Protein YOP1 (RHTO_08033) in Rhodotorula toruloides

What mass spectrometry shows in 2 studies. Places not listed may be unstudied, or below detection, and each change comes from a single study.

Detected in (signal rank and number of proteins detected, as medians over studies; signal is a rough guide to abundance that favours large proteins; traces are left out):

- cultured cells	no. 850 of 3000 (2 studies, 560 to 1100)

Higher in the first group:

- Rhodotorula toruloides cells grown on xylose in batch bioreactors | 120 h stationary phase vs 48 h exponential phase | 2x (n=3)
- Rhodotorula toruloides cells grown on xylose in batch bioreactors | 168 h late stationary phase vs 48 h exponential phase | 2.3x (n=3)